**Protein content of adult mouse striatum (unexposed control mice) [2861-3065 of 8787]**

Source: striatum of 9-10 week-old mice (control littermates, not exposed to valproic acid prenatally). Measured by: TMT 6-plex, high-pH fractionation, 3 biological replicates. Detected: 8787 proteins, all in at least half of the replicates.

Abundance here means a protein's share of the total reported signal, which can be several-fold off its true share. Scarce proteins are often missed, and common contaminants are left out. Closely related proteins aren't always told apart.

| gene name | accession | name | amount (ppm) |
| --- | --- | --- | --- |
| Rad50 | P70388 | DNA repair protein RAD50 | 85 |
| Nup133 | Q8R0G9 | Nuclear pore complex protein Nup133 | 85 |
| Tbc1d17 | Q8BYH7 | TBC1 domain family member 17 | 85 |
| Ggps1 | Q9WTN0 | Geranylgeranyl pyrophosphate synthase | 85 |
| Pcnp | Q6P8I4 | PEST proteolytic signal-containing nuclear protein | 85 |
| Ivns1abp | Q920Q8 | Influenza virus NS1A-binding protein homolog | 85 |
| Fam131b | Q3TY60 | Protein FAM131B | 85 |
| Cd200 | O54901 | OX-2 membrane glycoprotein | 85 |
| Ciapin1 | Q8WTY4 | Anamorsin | 85 |
| Cnot3 | Q8K0V4 | CCR4-NOT transcription complex subunit 3 | 85 |
| Tanc1 | Q0VGY8 | Protein TANC1 | 85 |
| Abca1 | P41233 | Phospholipid-transporting ATPase ABCA1 | 85 |
| Tbc1d4 | Q8BYJ6 | TBC1 domain family member 4 | 85 |
| Msh2 | P43247 | DNA mismatch repair protein Msh2 | 85 |
| Ankib1 | Q6ZPS6 | Ankyrin repeat and IBR domain-containing protein 1 | 85 |
| Rbm17 | Q8JZX4 | Splicing factor 45 | 85 |
| Ferry3 | Q91YN0 | FERRY endosomal RAB5 effector complex subunit 3 | 85 |
| Samhd1 | Q60710 | Deoxynucleoside triphosphate triphosphohydrolase SAMHD1 | 85 |
| Prex2 | Q3LAC4 | Phosphatidylinositol 3,4,5-trisphosphate-dependent Rac exchanger 2 protein | 85 |
| Tyro3 | P55144 | Tyrosine-protein kinase receptor TYRO3 | 85 |
| Stxbp6 | Q8R3T5 | Syntaxin-binding protein 6 | 84 |
| Pld3 | O35405 | 5'-3' exonuclease PLD3 | 84 |
| Mif | P34884 | Macrophage migration inhibitory factor | 84 |
| Aqr | Q8CFQ3 | RNA helicase aquarius | 84 |
| Scarb2 | O35114 | Lysosome membrane protein 2 | 84 |
| Atp5mf | P56135 | ATP synthase F(0) complex subunit f, mitochondrial | 84 |
| Rpa1 | Q8VEE4 | Replication protein A 70 kDa DNA-binding subunit | 84 |
| Aass | Q99K67 | Alpha-aminoadipic semialdehyde synthase, mitochondrial | 84 |
| Arsb | P50429 | Arylsulfatase B | 84 |
| Nufip2 | Q5F2E7 | FMR1-interacting protein NUFIP2 | 84 |
| Bcl2l13 | P59017 | Bcl-2-like protein 13 | 84 |
| Gba2 | Q69ZF3 | Non-lysosomal glucosylceramidase | 84 |
| Ubash3b | Q8BGG7 | Ubiquitin-associated and SH3 domain-containing protein B | 84 |
| Fcho1 | Q8K285 | F-BAR domain only protein 1 | 84 |
| Sh3bp1 | P55194 | SH3 domain-binding protein 1 | 84 |
| Fgfr1op2 | Q9CRA9 | FGFR1 oncogene partner 2 homolog | 84 |
| Vps26a | P40336 | Vacuolar protein sorting-associated protein 26A | 84 |
| Ethe1 | Q9DCM0 | Persulfide dioxygenase ETHE1, mitochondrial | 84 |
| Rragd | Q7TT45 | Ras-related GTP-binding protein D | 84 |
| Nup107 | Q8BH74 | Nuclear pore complex protein Nup107 | 84 |
| Ttll12 | Q3UDE2 | Tubulin--tyrosine ligase-like protein 12 | 84 |
| Eif2b1 | Q99LC8 | Translation initiation factor eIF2B subunit alpha | 84 |
| Mrpl11 | Q9CQF0 | Large ribosomal subunit protein uL11m | 84 |
| Gatad2b | Q8VHR5 | Transcriptional repressor p66-beta | 84 |
| Psmb6 | Q60692 | Proteasome subunit beta type-6 | 84 |
| Gga3 | Q8BMI3 | ADP-ribosylation factor-binding protein GGA3 | 84 |
| Kpna1 | Q60960 | Importin subunit alpha-5 | 83 |
| Ints1 | Q6P4S8 | Integrator complex subunit 1 | 83 |
| Faf1 | P54731 | FAS-associated factor 1 | 83 |
| Ncln | Q8VCM8 | BOS complex subunit NCLN | 83 |
| Spon1 | Q8VCC9 | Spondin-1 | 83 |
| Rgs8 | Q8BXT1 | Regulator of G-protein signaling 8 | 83 |
| Prmt8 | Q6PAK3 | Protein arginine N-methyltransferase 8 | 83 |
| Gatm | Q9D964 | Glycine amidinotransferase, mitochondrial | 83 |
| Map4k3 | Q99JP0 | Mitogen-activated protein kinase kinase kinase kinase 3 | 83 |
| Adrm1 | Q9JKV1 | Proteasomal ubiquitin receptor ADRM1 | 83 |
| Sardh | Q99LB7 | Sarcosine dehydrogenase, mitochondrial | 83 |
| Ermp1 | Q3UVK0 | Endoplasmic reticulum metallopeptidase 1 | 83 |
| Ptprn | Q60673 | Receptor-type tyrosine-protein phosphatase-like N | 83 |
| Wwc2 | Q6NXJ0 | Protein WWC2 | 83 |
| Zwint | Q9CQU5 | Outer kinetochore KNL1 complex subunit ZWINT | 83 |
| Uvrag | Q8K245 | UV radiation resistance-associated protein | 83 |
| Sh3rf1 | Q69ZI1 | E3 ubiquitin-protein ligase SH3RF1 | 83 |
| Tut7 | Q5BLK4 | Terminal uridylyltransferase 7 | 83 |
| Elp4 | Q9ER73 | Elongator complex protein 4 | 83 |
| Rap1b | Q99JI6 | Ras-related protein Rap-1b | 83 |
| Shtn1 | Q8K2Q9 | Shootin-1 | 83 |
| Chmp1b2 | Q9CQD4 | Charged multivesicular body protein 1B2 | 83 |
| Fbxl20 | Q9CZV8 | F-box/LRR-repeat protein 20 | 83 |
| Ppp1r10 | Q80W00 | Serine/threonine-protein phosphatase 1 regulatory subunit 10 | 83 |
| Tbca | P48428 | Tubulin-specific chaperone A | 83 |
| Sars2 | Q9JJL8 | Serine--tRNA ligase, mitochondrial | 83 |
| Hmbs | P22907 | Porphobilinogen deaminase | 83 |
| Hmga1 | P17095 | High mobility group protein HMG-I/HMG-Y | 83 |
| Rem2 | Q8VEL9 | GTP-binding protein REM 2 | 83 |
| Neto1 | Q8R4I7 | Neuropilin and tolloid-like protein 1 | 83 |
| Ppp1r2 | Q9DCL8 | Protein phosphatase inhibitor 2 | 82 |
| Lama1 | P19137 | Laminin subunit alpha-1 | 82 |
| Asah1 | Q9WV54 | Acid ceramidase | 82 |
| Nacad | Q5SWP3 | NAC-alpha domain-containing protein 1 | 82 |
| Vamp7 | P70280 | Vesicle-associated membrane protein 7 | 82 |
| Mtap | Q9CQ65 | S-methyl-5'-thioadenosine phosphorylase | 82 |
| Lclat1 | Q3UN02 | Lysocardiolipin acyltransferase 1 | 82 |
| Rae1 | Q8C570 | mRNA export factor | 82 |
| Tbc1d5 | Q80XQ2 | TBC1 domain family member 5 | 82 |
| Pithd1 | Q8BWR2 | PITH domain-containing protein 1 | 82 |
| Cog3 | Q8CI04 | Conserved oligomeric Golgi complex subunit 3 | 82 |
| Tbrg4 | Q91YM4 | FAST kinase domain-containing protein 4 | 82 |
| Rab33a | P97950 | Ras-related protein Rab-33A | 82 |
| Wipi2 | Q80W47 | WD repeat domain phosphoinositide-interacting protein 2 | 82 |
| Lin7b | O88951 | Protein lin-7 homolog B | 82 |
| Isoc1 | Q91V64 | Isochorismatase domain-containing protein 1 | 82 |
| Slc39a12 | Q5FWH7 | Zinc transporter ZIP12 | 82 |
| Rps28 | P62858 | Small ribosomal subunit protein eS28 | 82 |
| Fam171b | Q14CH0 | Protein FAM171B | 82 |
| Chmp3 | Q9CQ10 | Charged multivesicular body protein 3 | 82 |
| Ube2k | P61087 | Ubiquitin-conjugating enzyme E2 K | 82 |
| Mob4 | Q6PEB6 | MOB-like protein phocein | 82 |
| Ufc1 | Q9CR09 | Ubiquitin-fold modifier-conjugating enzyme 1 | 82 |
| Dixdc1 | Q80Y83 | Dixin | 82 |
| Paip1 | Q8VE62 | Polyadenylate-binding protein-interacting protein 1 | 82 |
| Ero1a | Q8R180 | ERO1-like protein alpha | 82 |
| Ppp6c | Q9CQR6 | Serine/threonine-protein phosphatase 6 catalytic subunit | 82 |
| Cxadr | P97792 | Coxsackievirus and adenovirus receptor homolog | 81 |
| Tex10 | Q3URQ0 | Testis-expressed protein 10 | 81 |
| Kcnb1 | Q03717 | Potassium voltage-gated channel subfamily B member 1 | 81 |
| Pla2g6 | P97819 | 85/88 kDa calcium-independent phospholipase A2 | 81 |
| Miga1 | Q4QQM5 | Mitoguardin 1 | 81 |
| Coq8a | Q60936 | Atypical kinase COQ8A, mitochondrial | 81 |
| Zc3h11a | Q6NZF1 | Zinc finger CCCH domain-containing protein 11A | 81 |
| Aars2 | Q14CH7 | Alanine--tRNA ligase, mitochondrial | 81 |
| Fn3k | Q9ER35 | Fructosamine-3-kinase | 81 |
| Insr | P15208 | Insulin receptor | 81 |
| Lrrfip2 | Q91WK0 | Leucine-rich repeat flightless-interacting protein 2 | 81 |
| Micall1 | Q8BGT6 | MICAL-like protein 1 | 81 |
| Itga6 | Q61739 | Integrin alpha-6 | 81 |
| Luc7l2 | Q7TNC4 | Putative RNA-binding protein Luc7-like 2 | 81 |
| Maged1 | Q9QYH6 | Melanoma-associated antigen D1 | 81 |
| Spats2l | Q91WJ7 | SPATS2-like protein | 81 |
| Ppp1r37 | Q8BKR5 | Protein phosphatase 1 regulatory subunit 37 | 81 |
| Sgtb | Q8VD33 | Small glutamine-rich tetratricopeptide repeat-containing protein beta | 81 |
| Tfip11 | Q9ERA6 | Tuftelin-interacting protein 11 | 81 |
| Olfm3 | P63056 | Noelin-3 | 81 |
| Ppp1r16b | Q8VHQ3 | Protein phosphatase 1 regulatory inhibitor subunit 16B | 81 |
| Q91V76 | Q91V76 | Ester hydrolase C11orf54 homolog | 81 |
| Cdh11 | P55288 | Cadherin-11 | 81 |
| Cntnap5a | Q0V8T9 | Contactin-associated protein like 5-1 | 81 |
| Bbs7 | Q8K2G4 | BBSome complex member BBS7 | 81 |
| Eci2 | Q9WUR2 | Enoyl-CoA delta isomerase 2 | 81 |
| Gabrg2 | P22723 | Gamma-aminobutyric acid receptor subunit gamma-2 | 81 |
| Pcbp2 | Q61990 | Poly(rC)-binding protein 2 | 81 |
| Zmpste24 | Q80W54 | CAAX prenyl protease 1 homolog | 81 |
| Cmbl | Q8R1G2 | Carboxymethylenebutenolidase homolog | 81 |
| Ccm2 | Q8K2Y9 | Cerebral cavernous malformations protein 2 homolog | 81 |
| Pals1 | Q9JLB2 | Protein PALS1 | 81 |
| Irgq | Q8VIM9 | Immunity-related GTPase family Q protein | 80 |
| Stim2 | P83093 | Stromal interaction molecule 2 | 80 |
| Stx16 | Q8BVI5 | Syntaxin-16 | 80 |
| Lemd3 | Q9WU40 | Inner nuclear membrane protein Man1 | 80 |
| Smad4 | P97471 | Mothers against decapentaplegic homolog 4 | 80 |
| Rpl18 | P35980 | Large ribosomal subunit protein eL18 | 80 |
| Eif3m | Q99JX4 | Eukaryotic translation initiation factor 3 subunit M | 80 |
| Rundc3a | O08576 | RUN domain-containing protein 3A | 80 |
| Tubal3 | Q3UX10 | Tubulin alpha chain-like 3 | 80 |
| Mesd | Q9ERE7 | LRP chaperone MESD | 80 |
| Ndrg3 | Q9QYF9 | Protein NDRG3 | 80 |
| Oxsr1 | Q6P9R2 | Serine/threonine-protein kinase OSR1 | 80 |
| Spryd4 | Q91WK1 | SPRY domain-containing protein 4 | 80 |
| Scg3 | P47867 | Secretogranin-3 | 80 |
| Wwc1 | Q5SXA9 | Protein KIBRA | 80 |
| Arfgap3 | Q9D8S3 | ADP-ribosylation factor GTPase-activating protein 3 | 80 |
| Mapk9 | Q9WTU6 | Mitogen-activated protein kinase 9 | 80 |
| Iqcb1 | Q8BP00 | IQ calmodulin-binding motif-containing protein 1 | 80 |
| Slc4a8 | Q8JZR6 | Electroneutral sodium bicarbonate exchanger 1 | 80 |
| Rpl19 | P84099 | Large ribosomal subunit protein eL19 | 80 |
| Eml6 | Q5SQM0 | Echinoderm microtubule-associated protein-like 6 | 80 |
| Adissp | Q9D1K7 | Adipose-secreted signaling protein | 80 |
| Rrp12 | Q6P5B0 | RRP12-like protein | 80 |
| Tbc1d10a | P58802 | TBC1 domain family member 10A | 80 |
| Tom1 | O88746 | Target of Myb1 membrane trafficking protein | 80 |
| Myt1l | P97500 | Myelin transcription factor 1-like protein | 80 |
| Rwdd1 | Q9CQK7 | RWD domain-containing protein 1 | 80 |
| Ago1 | Q8CJG1 | Protein argonaute-1 | 80 |
| Washc1 | Q8VDD8 | WASH complex subunit 1 | 80 |
| Phip | Q8VDD9 | PH-interacting protein | 80 |
| Ace | P09470 | Angiotensin-converting enzyme | 80 |
| Prkar1b | P12849 | cAMP-dependent protein kinase type I-beta regulatory subunit | 80 |
| Ndufa3 | Q9CQ91 | NADH dehydrogenase [ubiquinone] 1 alpha subcomplex subunit 3 | 80 |
| Lman2 | Q9DBH5 | Vesicular integral-membrane protein VIP36 | 80 |
| Dcc | P70211 | Netrin receptor DCC | 79 |
| C4b | P01029 | Complement C4-B | 79 |
| Ogfr | Q99PG2 | Opioid growth factor receptor | 79 |
| Sema4a | Q62178 | Semaphorin-4A | 79 |
| Ergic1 | Q9DC16 | Endoplasmic reticulum-Golgi intermediate compartment protein 1 | 79 |
| Acss1 | Q99NB1 | Acetyl-coenzyme A synthetase 2-like, mitochondrial | 79 |
| Mrpl37 | Q921S7 | Large ribosomal subunit protein mL37 | 79 |
| Mast4 | Q811L6 | Microtubule-associated serine/threonine-protein kinase 4 | 79 |
| Fam171a2 | A2A699 | Protein FAM171A2 | 79 |
| H1-3 | P43277 | Histone H1.3 | 79 |
| Pkn1 | P70268 | Serine/threonine-protein kinase N1 | 79 |
| Pak5 | Q8C015 | Serine/threonine-protein kinase PAK 5 | 79 |
| Uchl5 | Q9WUP7 | Ubiquitin carboxyl-terminal hydrolase isozyme L5 | 79 |
| Ift140 | E9PY46 | Intraflagellar transport protein 140 homolog | 79 |
| Dhrs7b | Q99J47 | Dehydrogenase/reductase SDR family member 7B | 79 |
| Coq9 | Q8K1Z0 | Ubiquinone biosynthesis protein COQ9, mitochondrial | 79 |
| Chkb | O55229 | Choline/ethanolamine kinase | 79 |
| Snrnp40 | Q6PE01 | U5 small nuclear ribonucleoprotein 40 kDa protein | 79 |
| Chgb | P16014 | Secretogranin-1 | 79 |
| Cog5 | Q8C0L8 | Conserved oligomeric Golgi complex subunit 5 | 79 |
| Plrg1 | Q922V4 | Pleiotropic regulator 1 | 79 |
| Atp5mg | Q9CPQ8 | ATP synthase F(0) complex subunit g, mitochondrial | 79 |
| Slc9a6 | A1L3P4 | Sodium/hydrogen exchanger 6 | 79 |
| Eif3f | Q9DCH4 | Eukaryotic translation initiation factor 3 subunit F | 79 |
| Camlg | P49070 | Guided entry of tail-anchored proteins factor CAMLG | 79 |
| Ints3 | Q7TPD0 | Integrator complex subunit 3 | 78 |
| Nagk | Q9QZ08 | N-acetyl-D-glucosamine kinase | 78 |
| Tbl1x | Q9QXE7 | F-box-like/WD repeat-containing protein TBL1X | 78 |
| Sqor | Q9R112 | Sulfide:quinone oxidoreductase, mitochondrial | 78 |
| Dap3 | Q9ER88 | Small ribosomal subunit protein mS29 | 78 |
| Nlrx1 | Q3TL44 | NLR family member X1 | 78 |
| Slc27a1 | Q60714 | Long-chain fatty acid transport protein 1 | 78 |
| Ggt1 | Q60928 | Glutathione hydrolase 1 proenzyme | 78 |
| Abi2 | P62484 | Abl interactor 2 | 78 |
| Trappc13 | Q3TIR1 | Trafficking protein particle complex subunit 13 | 78 |
| Rpl38 | Q9JJI8 | Large ribosomal subunit protein eL38 | 78 |